Rex1bd (Required for excision 1-B domain-containing protein), Mus musculus

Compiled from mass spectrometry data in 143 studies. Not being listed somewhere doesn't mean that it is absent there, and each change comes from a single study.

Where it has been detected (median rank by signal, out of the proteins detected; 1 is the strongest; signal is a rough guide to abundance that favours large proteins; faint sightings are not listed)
  mIMCD3 cells | no. 1800 of 5400 (1 study)
  primary myoblasts | no. 1900 of 6000 (1 study)
  spermatogonia | no. 2300 of 7300 (1 study)
  activated CD4+ T cells | no. 1800 of 4600 (2 studies, 1200 to 2400)
  retinal progenitor cells | no. 2100 of 4700 (1 study)
  alveolar macrophages | no. 1900 of 4000 (1 study)
  Th17 cells | no. 2400 of 6000 (1 study)
  skeletal muscle | no. 2500 of 6200 (2 studies, 1900 to 3000)
  muscle stem cells | no. 2700 of 6900 (1 study)
  immortalized bone marrow-derived macrophages | no. 2400 of 4800 (2 studies, 1600 to 3100)
  NIH-3T3 cells | no. 2400 of 4900 (3 studies, 2200 to 3300)
  mast cells | no. 2900 of 6600 (1 study)
  embryonic stem cells | no. 2700 of 5600 (11 studies, middle half 2500 to 3000)
  pancreatic cancer cells | no. 3100 of 7100 (1 study)
  hepatoma cells | no. 3400 of 8600 (1 study)
  C2C12 myotubes | no. 2200 of 3600 (1 study)
  immortalized macrophages | no. 2600 of 4900 (1 study)
  liver | no. 2800 of 5400 (44 studies, middle half 2300 to 3300)
  spinal cord stem cell cultures | no. 3300 of 7700 (1 study)
  small cell lung cancer cells | no. 3000 of 5700 (1 study)
  NCU10K cells | no. 2400 of 3600 (1 study)
  soleus muscle | no. 2900 of 4700 (2 studies, 2500 to 3400)
  gastruloids | no. 3100 of 5000 (1 study)
  B16 cells | no. 3400 of 5600 (1 study)
  Hepa 1-6 cells | no. 4000 of 7800 (1 study)
  embryonic fibroblasts | no. 3700 of 6700 (8 studies, middle half 2900 to 4100)
  Ba/F3 cells | no. 3500 of 5700 (1 study)
  lung adenocarcinoma cells | no. 3400 of 5500 (1 study)
  T cells | no. 4000 of 7400 (1 study)
  CD8+ T cells | no. 4000 of 6900 (4 studies, 2900 to 4700)
  lung tumor | no. 3500 of 5500 (1 study)
  pancreatic epithelial cells | no. 3500 of 5400 (1 study)
  cytotoxic T cells | no. 4000 of 6700 (4 studies, 3800 to 4600)
  LM3 cells | no. 3800 of 5800 (1 study)
  gonadal adipose tissue | no. 4000 of 6400 (1 study)
  RAW264.7 cells | no. 3800 of 5700 (2 studies, 3300 to 4300)
  B16-F10 cells | no. 4300 of 7400 (1 study)
  CD4+ T cells | no. 4100 of 6600 (4 studies, 2200 to 4700)
  bone marrow-derived macrophages | no. 4000 of 6400 (4 studies, 3700 to 5000)
  cortical neurons | no. 4000 of 6200 (2 studies, 3700 to 4300)
  γδT17 cells | no. 4100 of 6100 (1 study)
  spermatocytes | no. 4400 of 7000 (1 study)
  testis | no. 5200 of 8900 (2 studies, 4400 to 5900)
  spleen | no. 5200 of 8800 (2 studies, 5200 to 5300)
  subcutaneous white adipose tissue | no. 4800 of 7100 (2 studies, 4200 to 5300)
  hematopoietic progenitor cells | no. 4600 of 6600 (1 study)
  Th2 cells | no. 4900 of 7200 (1 study)
  anterior presomitic mesoderm | no. 5200 of 7800 (1 study)
  MIN6 cells | no. 5400 of 8300 (1 study)
  activated B cells | no. 5200 of 7800 (2 studies, 4800 to 5700)
  blood progenitor cells | no. 5500 of 8300 (1 study)
  posterior presomitic mesoderm | no. 5400 of 7800 (1 study)
  spinal cord macrophages | no. 5800 of 8400 (1 study)
  brain | no. 7200 of 11000 (1 study)
  kidney | no. 7400 of 11000 (1 study)

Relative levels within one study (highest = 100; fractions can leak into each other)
  liver 100, brain 33, kidney 28
  fractions of neural stem cells: cytosol 100, whole 68, nucleus 23

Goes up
  activated vs naive — primary B cells from mouse lymph nodes — quantified only in Activated control (n=3)
  TLR9 ligand added vs none, in wild-type B cells stimulated with anti-IgM and anti-CD40 — splenic CD23+ B cells from mice, purified and stimulated in vitro — 1.5-fold (n=4)
  TLR9 ligand added vs none, in Rock1 knockout B cells stimulated with anti-IgM and anti-CD40 — splenic CD23+ B cells from mice, purified and stimulated in vitro — 1.5-fold (n=4)
  anti-IgM (40 h) vs naive — B cells purified from lymph nodes of adult C57BL/6 mice — quantified only in IgM (n=3)
  anti-IgM + anti-CD40 (40 h) vs naive — B cells purified from lymph nodes of adult C57BL/6 mice — quantified only in IgM + CD40 (n=3)
  anti-IgM + anti-CD40 + IL-4 (40 h) vs naive — B cells purified from lymph nodes of adult C57BL/6 mice — quantified only in IgM + CD40 + IL-4 (n=3)
  anti-IgM + IL-4 (40 h) vs naive — B cells purified from lymph nodes of adult C57BL/6 mice — quantified only in IgM + IL-4 (n=3)
  Lonp1 siRNA knockdown (48 h) vs non-targeting siRNA — immortalized mouse embryonic fibroblasts — 2-fold (n=3)
  24 h of epiblast-like cell induction vs untreated — mouse embryonic stem cells (E14TG2a) differentiated towards epiblast-like cells — 1.8-fold (n=4)
  48 h of epiblast-like cell induction vs untreated — mouse embryonic stem cells (E14TG2a) differentiated towards epiblast-like cells — 4.1-fold (n=4)
  72 h of epiblast-like cell induction vs untreated — mouse embryonic stem cells (E14TG2a) differentiated towards epiblast-like cells — 3.4-fold (n=4)
  2iL to serum/LIF for 7 days vs 2iL — mouse E14Tg2a embryonic stem cells — 1.8-fold (n=3)
  Lsd1 knockout vs wild type — mouse CCE embryonic stem cells — 1.4-fold (n=4)
  heterozygous Chchd10 mutant knock-in vs wild type — heart tissue of mice — 1.6-fold (n=4)
  wild-type Citrobacter rodentium infection vs uninfected — intestinal epithelial cells isolated from the colon of mice — 1.3-fold (n=2)
  4 weeks vs 1 week of age — liver of C57BL/6J mice — 2.2-fold (n=10)
  hepatocyte-specific Atg7 knockout vs control — cytoplasmic fraction of livers from 3-month-old C57BL/6 mice — 11-fold
  hepatocyte Atg7 knockout with p62 S351A vs control — cytoplasmic fraction of livers from 3-month-old C57BL/6 mice — 12-fold
  Mettl9 knockout vs wild type — neural stem cells differentiated in culture from mouse E14 embryonic stem cells — 2.6-fold (n=3)
  valinomycin with oleic acid vs valinomycin alone — mouse NIH-3T3 fibroblasts — quantified only in Valinomycin + oleic acid (n=3)
  siRNA knockdown vs negative control siRNA — cultured NG2-positive pericytes from mouse skin — 1.8-fold (n=3)

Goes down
  Zbed6 knockout vs wild type — C2C12 mouse myoblast cells — 2-fold
  sorafenib vs DMSO — C2C12 mouse myotubes — quantified only in DMSO control (n=3)
  Elp3 knockout vs control, both DMSO — mouse EPP2 pancreatic cancer cells with doxycycline-induced Cas9 — 1.7-fold (n=5)
  Ctu1 knockout vs control, both with 50 nM rapamycin — mouse EPP2 pancreatic cancer cells with doxycycline-induced Cas9 — 2.1-fold (n=5)
  Elp3 knockout vs control, both with 50 nM rapamycin — mouse EPP2 pancreatic cancer cells with doxycycline-induced Cas9 — 1.6-fold (n=5)
  50 nM rapamycin (40 h) vs DMSO in Ctu1 knockout cells — mouse EPP2 pancreatic cancer cells with doxycycline-induced Cas9 — 2.1-fold (n=5)
  96 h vs 0 h — mouse embryonic stem cell-derived gastruloids — 1.7-fold (n=3)
  120 h vs 0 h — mouse embryonic stem cell-derived gastruloids — 2.3-fold (n=3)
  LPS (24 h) vs untreated — immortalized mouse macrophages (wild type) — 1.6-fold (n=3)
  LPS (24 h) vs untreated, in MARCKS knockout cells — immortalized mouse macrophages with CRISPR MARCKS knockout — 2.3-fold (n=3)
  450 mOsm/l medium vs 350 mOsm/l control, both at 37 °C — quiescent primary lung fibroblasts from mice, grown to confluence in culture — 1.5-fold (n=2)
  24 h 2D culture of primary hepatocytes vs whole liver — primary hepatocytes isolated from liver of adult male C57BL/6NTac mice and 2D-cultured vs liver of adult male C57BL/6NTac mice — 2.3-fold (n=8)
  14-week-old vs 4-week-old females — sciatic nerve of C57BL/6J mice — 5.1-fold (n=3)
  CAG-TFAM overexpression vs control — skeletal muscle of C57BL/6N mice — 2.6-fold (n=4)
  zygotene vs leptotene spermatocytes — sorted male germ cells from mouse testis — 15-fold (n=3)

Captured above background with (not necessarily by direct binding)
  APEX2-CDK3 proximity labeling vs control AAV — biotin-phenol proximity-labeled streptavidin pull-downs from AAV-infected primary mouse cortical neurons — quantified only in APEX2-CDK3 (n=3)
  ATG7(2) pull-down vs empty vector pull-down — anti-FLAG pull-downs from Atg7 knockout mouse embryonic fibroblasts — 2.4-fold (n=3)

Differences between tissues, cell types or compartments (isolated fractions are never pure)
  liver vs brain — Mus musculus — 3-fold higher (n=2)
  nucleus vs whole cell input — mouse neural stem cells — 2.9-fold lower (n=4)
  nucleus vs cytosol — mouse neural stem cells — 3.9-fold lower (n=4)